## Homeobox domain-containing protein (PBX1) in Gallus gallus

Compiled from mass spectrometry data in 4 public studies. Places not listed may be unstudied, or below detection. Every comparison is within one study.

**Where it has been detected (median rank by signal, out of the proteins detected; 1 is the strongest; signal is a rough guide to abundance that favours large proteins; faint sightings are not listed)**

- midbrain  rank 2100 of 5800 (1 study)
- bursa of Fabricius (Gallus gallus with Reticuloendotheliosis virus)  rank 3300 of 5600 (1 study)
- brain  rank 3500 of 6300 (1 study)
- chondrogenic micromass culture  rank 3600 of 5900 (1 study)